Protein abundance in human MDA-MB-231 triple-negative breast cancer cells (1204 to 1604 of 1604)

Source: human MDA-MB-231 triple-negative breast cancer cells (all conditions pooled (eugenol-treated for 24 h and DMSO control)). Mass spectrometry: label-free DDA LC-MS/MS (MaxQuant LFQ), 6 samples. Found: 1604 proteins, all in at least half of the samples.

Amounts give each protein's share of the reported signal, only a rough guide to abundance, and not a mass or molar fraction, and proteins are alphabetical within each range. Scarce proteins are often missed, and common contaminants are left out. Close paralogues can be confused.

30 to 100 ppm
- ATP-binding cassette sub-family F member 1 (ABCF1)
- Acyl-coenzyme A thioesterase 13 (ACOT13)
- Alpha-centractin (ACTR1A)
- Adenosine kinase (ADK)
- Arf-GAP domain and FG repeat-containing protein 1 (AGFG1)
- Protein AHNAK2 (AHNAK2)
- Apoptosis-inducing factor 1, mitochondrial (AIFM1)
- Aflatoxin B1 aldehyde reductase member 2 (AKR7A2)
- AP-3 complex subunit beta-1 (AP3B1)
- Coatomer subunit delta (ARCN1)
- Rho GTPase-activating protein 1 (ARHGAP1)
- PRA1 family protein 3 (ARL6IP5)
- ADP-ribosylation factor-like protein 8B (ARL8B)
- Cyclic AMP-dependent transcription factor ATF-1 (ATF1)
- Sodium/potassium-transporting ATPase subunit beta-1 (ATP1B1)
- ATP synthase F(1) complex subunit gamma, mitochondrial (ATP5F1C)
- ATP synthase subunit epsilon-like protein, mitochondrial (ATP5F1EP2/ATP5F1E)
- ATP synthase F(0) complex subunit e, mitochondrial (ATP5ME)
- ATP synthase F(0) complex subunit f, mitochondrial (ATP5MF)
- ATP synthase F(0) complex subunit g, mitochondrial (ATP5MG)
- Ataxin-10 (ATXN10)
- Large proline-rich protein BAG6 (BAG6)
- BRCA2 and CDKN1A-interacting protein (BCCIP)
- eIF5-mimic protein 1 (BZW2)
- Protein C10 (C12orf57)
- Splicing factor C9orf78 (C9orf78)
- Caveolae-associated protein 3 (CAVIN3)
- Core-binding factor subunit beta (CBFB)
- Coiled-coil domain-containing protein 12 (CCDC12)
- Coiled-coil domain-containing protein 43 (CCDC43)
- Coiled-coil domain-containing protein 50 (CCDC50)
- CD2-associated protein (CD2AP)
- Centrosomal protein of 170 kDa (CEP170)
- Cytosolic iron-sulfur assembly component 2B (CIAO2B)
- Clusterin (CLU)
- Clustered mitochondria protein homolog (CLUH)
- Cytosolic non-specific dipeptidase (CNDP2)
- Cytochrome c oxidase assembly factor 6 homolog (COA6)
- COP9 signalosome complex subunit 8 (COPS8)
- Coatomer subunit zeta-1 (COPZ1)
- Coronin-1C (CORO1C)
- Cytochrome c oxidase subunit 4 isoform 1, mitochondrial (COX4I1)
- Protein CREG1 (CREG1)
- Crk-like protein (CRKL)
- Cartilage-associated protein (CRTAP)
- Quinone oxidoreductase (CRYZ)
- Cytochrome c1, heme protein, mitochondrial (CYC1)
- CXXC motif containing zinc binding protein (CZIB)
- m7GpppX diphosphatase (DCPS)
- Probable ATP-dependent RNA helicase DDX46 (DDX46)
- Protein diaphanous homolog 1 (DIAPH1)
- Dihydrolipoyllysine-residue succinyltransferase component of 2-oxoglutarate dehydrogenase complex, mitochondrial (DLST)
- Deoxynucleotidyltransferase terminal-interacting protein 2 (DNTTIP2)
- Deoxyhypusine hydroxylase (DOHH)
- Enoyl-CoA delta isomerase 2 (ECI2)
- Probable RNA-binding protein EIF1AD (EIF1AD)
- Eukaryotic translation initiation factor 3 subunit H (EIF3H)
- Eukaryotic translation initiation factor 4E-binding protein 1 (EIF4EBP1)
- ELAV-like protein 1 (ELAVL1)
- Protein enabled homolog (ENAH)
- Transcription and mRNA export factor ENY2 (ENY2)
- Fumarylacetoacetase (FAH)
- Protein FAM107B (FAM107B)
- Four and a half LIM domains protein 3 (FHL3)
- Peptidyl-prolyl cis-trans isomerase FKBP9 (FKBP9)
- Large ribosomal subunit protein mL64 (GADD45GIP1)
- Guanidinoacetate N-methyltransferase (GAMT)
- GTPase-activating protein and VPS9 domain-containing protein 1 (GAPVD1)
- Guanine nucleotide-binding protein G(I)/G(S)/G(O) subunit gamma-5 (GNG5)
- N-acetylglucosamine-6-sulfatase (GNS)
- Golgi-associated PDZ and coiled-coil motif-containing protein (GOPC)
- G-patch domain and KOW motifs-containing protein (GPKOW)
- Glutamate-rich WD repeat-containing protein 1 (GRWD1)
- Glutathione synthetase (GSS)
- Glutathione S-transferase omega-1 (GSTO1)
- General transcription factor IIF subunit 2 (GTF2F2)
- Histidine--tRNA ligase, cytoplasmic (HARS1)
- Hexokinase-2 (HK2)
- High mobility group protein B3 (HMGB3)
- Heat shock 70 kDa protein 4L (HSPA4L)
- Serine protease HTRA1 (HTRA1)
- Immunoglobulin-binding protein 1 (IGBP1)
- Insulin-like growth factor 2 mRNA-binding protein 1 (IGF2BP1)
- Integrin beta-4 (ITGB4)
- Protein IWS1 homolog (IWS1)
- Junction plakoglobin (JUP)
- Importin subunit alpha-7 (KPNA6/KPNA5)
- Vesicular integral-membrane protein VIP36 (LMAN2)
- U6 snRNA-associated Sm-like protein LSm1 (LSM1)
- Leucine zipper protein 1 (LUZP1)
- MAP7 domain-containing protein 1 (MAP7D1)
- Methyl-CpG-binding domain protein 3 (MBD3)
- Malignant T-cell-amplified sequence 1 (MCTS1/MCTS2)
- Methionine aminopeptidase 1 (METAP1)
- Microfibrillar-associated protein 1 (MFAP1)
- Large ribosomal subunit protein mL50 (MRPL50)
- RNA-binding protein Musashi homolog 2 (MSI2)
- NAD(P)H-hydrate epimerase (NAXE)
- Nuclear cap-binding protein subunit 1 (NCBP1)
- NADH dehydrogenase [ubiquinone] 1 beta subcomplex subunit 10 (NDUFB10)
- Negative elongation factor E (NELFE)
- NPC intracellular cholesterol transporter 2 (NPC2)
- Nucleoporin Nup37 (NUP37)
- 2-oxoglutarate dehydrogenase complex component E1 (OGDH)
- Deubiquitinase OTUD6B (OTUD6B)
- Serine/threonine-protein kinase OSR1 (OXSR1)
- Platelet-activating factor acetylhydrolase IB subunit beta (PAFAH1B1)
- Serine/threonine-protein kinase PAK 2 (PAK2)
- PRKC apoptosis WT1 regulator protein (PAWR)
- Protein PAXX (PAXX)
- Protein PBDC1 (PBDC1)
- Astrocytic phosphoprotein PEA-15 (PEA15)
- Glycerol-3-phosphate phosphatase (PGP)
- Phosphorylated adapter RNA export protein (PHAX)
- PIH1 domain-containing protein 1 (PIH1D1)
- Pirin (PIR)
- DNA-directed RNA polymerases I and III subunit RPAC1 (POLR1C)
- DNA-directed RNA polymerases I, II, and III subunit RPABC3 (POLR2H)
- DNA-directed RNA polymerase II subunit RPB9 (POLR2I)
- Peptidyl-prolyl cis-trans isomerase H (PPIH)
- Peptidyl-prolyl cis-trans isomerase-like 3 (PPIL3)
- Proline-rich protein PRCC (PRCC)
- cAMP-dependent protein kinase type II-alpha regulatory subunit (PRKAR2A)
- Endothelial protein C receptor (PROCR)
- U4/U6 small nuclear ribonucleoprotein Prp4 (PRPF4)
- 26S proteasome non-ATPase regulatory subunit 3 (PSMD3)
- Proteasome assembly chaperone 1 (PSMG1)
- Ras-related C3 botulinum toxin substrate 1 (RAC1/RAC3)
- Ran-binding protein 3 (RANBP3)
- Ribonucleoprotein PTB-binding 1 (RAVER1)
- RNA-binding protein 25 (RBM25)
- Radixin (RDX)
- Transforming protein RhoA (RHOA)
- Telomere-associated protein RIF1 (RIF1)
- E3 ubiquitin-protein ligase RNF126 (RNF126)
- E3 ubiquitin-protein ligase BRE1A (RNF20)
- Replication protein A 32 kDa subunit (RPA2)
- Regulation of nuclear pre-mRNA domain-containing protein 2 (RPRD2)
- Small ribosomal subunit protein uS14 (RPS29)
- RNA transcription, translation and transport factor protein (RTRAF)
- Ribosome maturation protein SBDS (SBDS)
- Lysosome membrane protein 2 (SCARB2)
- Secernin-1 (SCRN1)
- Syndecan-1 (SDC1)
- 45 kDa calcium-binding protein (SDF4)
- Protein transport protein Sec16A (SEC16A)
- Vesicle-trafficking protein SEC22b (SEC22B)
- Protein transport protein Sec23B (SEC23B)
- Protein transport protein Sec61 subunit beta (SEC61B)
- Structural maintenance of chromosomes protein 2 (SMC2)
- Survival motor neuron protein (SMN1)
- Nuclear autoantigen Sp-100 (SP100)
- Spartin (SPART)
- Sepiapterin reductase (SPR)
- Steroid receptor RNA activator 1 (SRA1)
- Signal transducer and activator of transcription 1-alpha/beta (STAT1)
- Signal transducer and activator of transcription (STAT3)
- Dolichyl-diphosphooligosaccharide--protein glycosyltransferase subunit STT3A (STT3A)
- Succinate--CoA ligase [GDP-forming] subunit beta, mitochondrial (SUCLG2)
- Sulfotransferase 1A4 (SULT1A4/SULT1A3)
- Transcription elongation factor SPT5 (SUPT5H)
- Synapse-associated protein 1 (SYAP1)
- SUZ RNA-binding domain-containing (SZRD1)
- Transforming acidic coiled-coil-containing protein 3 (TACC3)
- Thimet oligopeptidase (THOP1)
- Mitochondrial import inner membrane translocase subunit TIM44 (TIMM44)
- Tight junction protein 2 (TJP2)
- Transmembrane emp24 domain-containing protein 9 (TMED9)
- Mitochondrial import receptor subunit TOM6 homolog (TOMM6)
- Torsin-1A-interacting protein 1 (TOR1AIP1)
- Tubulin gamma-1 chain (TUBG1/TUBG2)
- Thioredoxin, mitochondrial (TXN2)
- Ubiquitin-associated protein 2 (UBAP2)
- NEDD8-conjugating enzyme Ubc12 (UBE2M)
- Ubiquitin carboxyl-terminal hydrolase isozyme L5 (UCHL5)
- UDP-glucose 6-dehydrogenase (UGDH)
- UDP-glucose:glycoprotein glucosyltransferase 1 (UGGT1)
- General vesicular transport factor p115 (USO1)
- WASH complex subunit 2A (WASHC2A/WASHC2C)
- Transcriptional repressor protein YY1 (YY1)
- Zinc finger CCCH domain-containing protein 14 (ZC3H14)
- Zinc finger CCCH domain-containing protein 18 (ZC3H18)
- Zinc finger protein ZPR1 (ZPR1)

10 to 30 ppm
- ATP-binding cassette sub-family E member 1 (ABCE1)
- Medium-chain specific acyl-CoA dehydrogenase, mitochondrial (ACADM)
- Fatty acid CoA ligase Acsl3 (ACSL3)
- Acireductone dioxygenase (ADI1)
- Adenylosuccinate lyase (ADSL)
- Type-1 angiotensin II receptor-associated protein (AGTRAP)
- S-adenosylhomocysteine hydrolase-like protein 1 (AHCYL1/AHCYL2)
- AH receptor-interacting protein (AIP)
- Proline-rich AKT1 substrate 1 (AKT1S1)
- AP-2 complex subunit alpha-1 (AP2A1)
- Acylamino-acid-releasing enzyme (APEH)
- Amyloid-beta precursor protein (APP)
- ADP-ribosylation factor 5 (ARF5)
- ADP-ribosylation factor-like protein 3 (ARL3)
- ADP-ribosylation factor-like protein 6-interacting protein 4 (ARL6IP4)
- Actin-related protein 2/3 complex subunit 3 (ARPC3)
- cAMP-regulated phosphoprotein 19 (ARPP19)
- Asparagine synthetase [glutamine-hydrolyzing] (ASNS)
- Ubiquitin-like-conjugating enzyme ATG3 (ATG3)
- ATP synthase peripheral stalk subunit b, mitochondrial (ATP5PB)
- cDNA FLJ54706, highly similar to Ubiquitin-associated protein 2-like (B4DZJ6)
- cDNA FLJ51028, highly similar to 60 kDa heat shock protein, mitochondrial (B7Z532)
- Bleomycin hydrolase (BLMH)
- Biogenesis of lysosome-related organelles complex 1 subunit 2 (BLOC1S2)
- Biogenesis of lysosome-related organelles complex 1 subunit 3 (BLOC1S3)
- Cysteine--tRNA ligase, cytoplasmic (CARS1)
- Cell cycle and apoptosis regulator protein 2 (CCAR2)
- Cdc42 effector protein 4 (CDC42EP4)
- Cyclin-dependent kinase 2 (CDK2/CDK3)
- Chromodomain-helicase-DNA-binding protein 4 (CHD4)
- Calcium homeostasis endoplasmic reticulum protein (CHERP)
- Chromatin accessibility complex protein 1 (CHRAC1)
- Probable cytosolic iron-sulfur protein assembly protein CIAO1 (CIAO1)
- CDGSH iron-sulfur domain-containing protein 1 (CISD1)
- ATP-dependent Clp protease proteolytic subunit, mitochondrial (CLPP)
- ATP-dependent clpX-like chaperone, mitochondrial (CLPX)
- Protein canopy homolog 4 (CNPY4)
- Coordinator of PRMT5 and differentiation stimulator (COPRS)
- Coronin-1B (CORO1B)
- Cytochrome c oxidase copper chaperone (COX17)
- Cleavage and polyadenylation specificity factor subunit 7 (CPSF7)
- Transcriptional repressor CTCF (CTCF)
- Catenin alpha-1 (CTNNA1)
- Catenin delta-1 (CTNND1)
- Cytoplasmic FMR1-interacting protein 1 (CYFIP1)
- Dolichyl-diphosphooligosaccharide--protein glycosyltransferase subunit DAD1 (DAD1)
- N(G),N(G)-dimethylarginine dimethylaminohydrolase 1 (DDAH1)
- 2,4-dienoyl-CoA reductase [(3E)-enoyl-CoA-producing], mitochondrial (DECR1)
- Dihydrolipoyllysine-residue acetyltransferase component of pyruvate dehydrogenase complex, mitochondrial (DLAT)
- Dynamin-1-like protein (DNM1L)
- Cytoplasmic dynein 1 light intermediate chain 1 (DYNC1LI1)
- Endothelin-converting enzyme 1 (ECE1)
- EH domain-containing protein 1 (EHD1/EHD3)
- Eukaryotic translation initiation factor 3 subunit K (EIF3K)
- Zinc phosphodiesterase ELAC protein 2 (ELAC2)
- Gamma-enolase (ENO2)
- Band 4.1-like protein 2 (EPB41L2)
- FAS-associated factor 2 (FAF2)
- Forkhead box protein K1 (FOXK1)
- Ferritin heavy chain (FTH1)
- RNA-binding protein FXR1 (FXR1)
- Galactokinase (GALK1)
- 1,4-alpha-glucan-branching enzyme (GBE1)
- Elongation factor G, mitochondrial (GFM1)
- Geminin (GMNN)
- EKC/KEOPS complex subunit GON7 (GON7)
- Glyoxylate reductase/hydroxypyruvate reductase (GRHPR)
- Hydroxyacyl-coenzyme A dehydrogenase, mitochondrial (HADH)
- Histone deacetylase 2 (HDAC2)
- Hepatocyte growth factor-regulated tyrosine kinase substrate (HGS)
- 3-hydroxyisobutyrate dehydrogenase, mitochondrial (HIBADH)
- Adenosine 5'-monophosphoramidase HINT2 (HINT2)
- Signal peptide peptidase (HM13)
- High mobility group protein 20A (HMG20A)
- Hippocalcin-like protein 1 (HPCAL1)
- Serine protease HTRA2, mitochondrial (HTRA2)
- Insulin-like growth factor 2 mRNA-binding protein 3 (IGF2BP3)
- Protein Red (IK)
- NF-kappa-B essential modulator (IKBKG)
- Importin-9 (IPO9)
- Integrin alpha-2 (ITGA2)
- Integrin alpha-3 (ITGA3)
- Alpha-ketoglutarate dehydrogenase component 4 (KGD4)
- Protein KRI1 homolog (KRI1)
- La-related protein 1 (LARP1)
- La-related protein 4B (LARP4B)
- RNA polymerase-associated protein LEO1 (LEO1)
- Lipoma-preferred partner (LPP)
- Leucine-rich repeat flightless-interacting protein 2 (LRRFIP2)
- Protein LSM14 homolog A (LSM14A)
- Protein LTV1 homolog (LTV1)
- Protein LZIC (LZIC)
- Cation-dependent mannose-6-phosphate receptor (M6PR)
- Microtubule-actin cross-linking factor 1, isoforms 1/2/3/4/5 (MACF1)
- Protein mago nashi homolog 2 (MAGOHB/MAGOH)
- Dual specificity mitogen-activated protein kinase kinase 2 (MAP2K2)
- MARCKS-related protein (MARCKSL1)
- Muscleblind-like protein 1 (MBNL1)
- Membrane-bound acylglycerophosphatidylinositol O-acyltransferase MBOAT7 (MBOAT7)
- MAPK regulated corepressor interacting protein 2 (MCRIP2)
- Male-enhanced antigen 1 (MEA1)
- Glutathione S-transferase 3, mitochondrial (MGST3)
- Mitotic interactor and substrate of PLK1 (MISP)
- Large ribosomal subunit protein uL14m (MRPL14)
- Large ribosomal subunit protein mL62 (MRPL58)
- Small ribosomal subunit protein mS23 (MRPS23)
- Small ribosomal subunit protein mS31 (MRPS31)
- DNA mismatch repair protein Msh6 (MSH6)
- Protein LYRIC (MTDH)
- Mucin-1 (MUC1)
- N-alpha-acetyltransferase 15, NatA auxiliary subunit (NAA15)
- N-alpha-acetyltransferase 50 (NAA50)
- Condensin complex subunit 1 (NCAPD2)
- Condensin complex subunit 3 (NCAPG)
- NADH dehydrogenase [ubiquinone] 1 alpha subcomplex subunit 13 (NDUFA13)
- Cytochrome c oxidase subunit NDUFA4 (NDUFA4)
- NADH dehydrogenase [ubiquinone] 1 alpha subcomplex assembly factor 3 (NDUFAF3)
- NADH dehydrogenase [ubiquinone] iron-sulfur protein 6, mitochondrial (NDUFS6)
- NADH dehydrogenase [ubiquinone] flavoprotein 2, mitochondrial (NDUFV2)
- Adaptin ear-binding coat-associated protein 2 (NECAP2)
- Nestin (NES)
- Glycylpeptide N-tetradecanoyltransferase 1 (NMT1)
- NAD(P) transhydrogenase, mitochondrial (NNT)
- Nucleolar protein 56 (NOP56)
- Nuclear pore complex protein Nup133 (NUP133)
- Opioid growth factor receptor (OGFR)
- Obg-like ATPase 1 (OLA1)
- Lymphokine-activated killer T-cell-originated protein kinase (PBK)
- Choline-phosphate cytidylyltransferase A (PCYT1A)
- Pyruvate dehydrogenase protein X component, mitochondrial (PDHX)
- PDZ and LIM domain protein 5 (PDLIM5)
- Pyridoxal kinase (PDXK)
- Peroxisomal biogenesis factor 19 (PEX19)
- 6-phosphogluconolactonase (PGLS)
- 14 kDa phosphohistidine phosphatase (PHPT1)
- Peptidyl-prolyl cis-trans isomerase NIMA-interacting 4 (PIN4)
- Perilipin-4 (PLIN4)
- Phosphomannomutase 2 (PMM2)
- Mitochondrial-processing peptidase subunit beta (PMPCB)
- Polymerase delta-interacting protein 3 (POLDIP3)
- DNA-directed RNA polymerases I and III subunit RPAC2 (POLR1D)
- Protein phosphatase 1 regulatory subunit 7 (PPP1R7)
- Serine/threonine-protein phosphatase 2A 55 kDa regulatory subunit B alpha isoform (PPP2R2A)
- Polyglutamine-binding protein 1 (PQBP1)
- Protein arginine N-methyltransferase 5 (PRMT5)
- U4/U6 small nuclear ribonucleoprotein Prp3 (PRPF3)
- Pre-mRNA-processing-splicing factor 8 (PRPF8)
- PC4 and SFRS1-interacting protein (PSIP1)
- 26S proteasome non-ATPase regulatory subunit 10 (PSMD10)
- Proteasome activator complex subunit 2 (PSME2)
- Phosphoserine phosphatase (PSPH)
- Prostaglandin F2 receptor negative regulator (PTGFRN)
- Prostaglandin G/H synthase 1 (PTGS1)
- Tyrosine-protein phosphatase non-receptor type 11 (PTPN11)
- Transcriptional activator protein Pur-alpha (PURA)
- Paxillin (PXN)
- Nicotinate-nucleotide pyrophosphorylase [carboxylating] (QPRT)
- Rab11 family-interacting protein 5 (RAB11FIP5)
- Ras-related protein Rab-21 (RAB21)
- Ras-related protein Rab-2A (RAB2A/RAB2B)
- E3 ubiquitin-protein ligase RNF113A (RNF113A)
- E3 ubiquitin-protein ligase RNF114 (RNF114)
- Arginine/serine-rich coiled-coil protein 2 (RSRC2)
- Small COPII coat GTPase SAR1B (SAR1B)
- Protein scribble homolog (SCRIB)
- Stromal cell-derived factor 2 (SDF2)
- Endophilin-B1 (SH3GLB1)
- SLAIN motif-containing protein 2 (SLAIN2)
- Monocarboxylate transporter 1 (SLC16A1)
- Kanadaptin (SLC4A1AP)
- Structural maintenance of chromosomes protein 3 (SMC3)
- Structural maintenance of chromosomes protein 4 (SMC4)
- C-Jun-amino-terminal kinase-interacting protein 4 (SPAG9)
- Signal recognition particle receptor subunit alpha (SRPRA)
- Serine/threonine-protein kinase 26 (STK26)
- Formylglycine-generating enzyme (SUMF1)
- FACT complex subunit SPT16 (SUPT16H)
- Translational activator of cytochrome c oxidase 1 (TACO1)
- TBC1 domain family member 15 (TBC1D15)
- FAST kinase domain-containing protein 4 (TBRG4)
- Telomeric repeat-binding factor 2-interacting protein 1 (TERF2IP)
- Triokinase/FMN cyclase (TKFC)
- Transmembrane emp24 domain-containing protein 2 (TMED2)
- TRAF-type zinc finger domain-containing protein 1 (TRAFD1)
- Pachytene checkpoint protein 2 homolog (TRIP13)
- Thiosulfate sulfurtransferase (TST)
- Tetratricopeptide repeat protein 9C (TTC9C)
- Gamma-taxilin (TXLNG)
- Thioredoxin domain-containing protein 9 (TXNDC9)
- Thymidine phosphorylase (TYMP)
- Uveal autoantigen with coiled-coil domains and ankyrin repeats (UACA)
- UDP-N-acetylhexosamine pyrophosphorylase (UAP1)
- SUMO-activating enzyme subunit 2 (UBA2)
- Ubiquitin-conjugating enzyme E2 C (UBE2C)
- Ubiquitin domain-containing protein UBFD1 (UBFD1)
- Ubiquilin-4 (UBQLN4)
- Regulator of nonsense transcripts 3B (UPF3B)
- Non-selective voltage-gated ion channel VDAC3 (VDAC3)
- Pre-mRNA-splicing regulator WTAP (WTAP)
- Exportin-5 (XPO5)
- Exportin-T (XPOT)
- Zinc finger protein 706 (ZNF706)

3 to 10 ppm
- Mth938 domain-containing protein (AAMDC)
- L-aminoadipate-semialdehyde dehydrogenase-phosphopantetheinyl transferase (AASDHPPT)
- Cytoplasmic aconitate hydratase (ACO1)
- Autophagy-related protein 9A (ATG9A)
- Centrosomal protein of 164 kDa (CEP164)
- Core histone macro-H2A.1 (MACROH2A1)
- Methyl-CpG-binding domain protein 2 (MBD2)
- Nitric oxide synthase-interacting protein (NOSIP)
- Nuclear pore complex protein Nup214 (NUP214)
- Periphilin-1 (PPHLN1)
- Peptidyl-prolyl cis-trans isomerase-like 1 (PPIL1)
- Protein phosphatase methylesterase 1 (PPME1)
- RNA-binding protein 27 (RBM27)
- RING-box protein 2 (RNF7)
- Ribosomal protein S6 kinase alpha-3 (RPS6KA3/RPS6KA2)
- Double-stranded RNA-binding protein Staufen homolog 1 (STAU1)